## Gallus gallus Uncharacterized protein (CAMSAP2)

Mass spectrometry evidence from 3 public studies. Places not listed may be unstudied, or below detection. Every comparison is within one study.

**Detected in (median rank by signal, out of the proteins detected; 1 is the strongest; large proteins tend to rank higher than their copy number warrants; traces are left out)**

brain — #2200 of 6300 (1 study)
midbrain — #3100 of 5800 (1 study)
chondrogenic micromass culture — #3800 of 5900 (1 study)